**Saccharomyces cerevisiae SIT4-associating protein SAP190 (SAP190)**

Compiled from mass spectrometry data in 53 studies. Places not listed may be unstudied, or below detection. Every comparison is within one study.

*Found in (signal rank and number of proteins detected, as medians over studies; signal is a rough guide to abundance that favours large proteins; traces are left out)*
cultured cells; #1600 of 3600 (48 studies, middle half 1300 to 2000)
colonies; #1400 of 2500 (1 study)

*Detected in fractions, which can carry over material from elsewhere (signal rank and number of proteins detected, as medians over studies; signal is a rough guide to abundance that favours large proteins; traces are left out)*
cultured cells, insoluble fraction; #450 of 2800 (1 study)
cultured cells, soluble fraction; #520 of 2700 (1 study)

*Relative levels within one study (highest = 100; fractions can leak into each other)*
fractions of cultured cells: whole 100, ER membranes, Rtn1 immunoisolation 69, carbonate-washed membranes 65, crude membranes 47
fractions of cultured cells: cytosol 100, 1,000 g pellet 26, 3,000 g pellet 20, 12,000 g pellet 17, down to 78,000 g pellet 4

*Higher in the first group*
Hsf1 depletion with Msn2/Msn4 deletion vs control strain, at 42 °C for 30 min [Saccharomyces cerevisiae anchor-away strain cells]: 2× (n=3)

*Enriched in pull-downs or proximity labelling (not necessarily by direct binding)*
microcystin-LR beads (rapamycin-treated cells) vs empty beads [pull-downs from Saccharomyces cerevisiae cell lysates]: 270× (n=3)
microcystin-LR beads (exponentially growing cells) vs empty beads [pull-downs from Saccharomyces cerevisiae cell lysates]: 270× (n=3)

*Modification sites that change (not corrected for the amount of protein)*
S188 phosphorylation (P36123): starvation vs exponential growth [Saccharomyces cerevisiae BY4741 cells]: quantified only in Exponential (n=2)
S581 phosphorylation (P36123): starvation vs exponential growth [Saccharomyces cerevisiae BY4741 cells]: 2.2× lower (n=2)
S604 phosphorylation (P36123): starvation vs exponential growth [Saccharomyces cerevisiae BY4741 cells]: 1.7× higher (n=2)
S857 phosphorylation (P36123): starvation vs exponential growth [Saccharomyces cerevisiae BY4741 cells]: 3.6× lower (n=2)
S864 phosphorylation (P36123): rapamycin for 1 h vs untreated, in npr1 deletion cells [Saccharomyces cerevisiae cells grown in synthetic dextrose complete medium]: 1.5× higher (n=3)
S864 phosphorylation (P36123): nitrogen starvation vs exponential growth, wild type [Saccharomyces cerevisiae wild-type cells grown in synthetic dextrose complete medium]: 1.6× higher (n=6)
S867 phosphorylation (P36123): starvation vs exponential growth [Saccharomyces cerevisiae BY4741 cells]: 3.3× higher (n=2)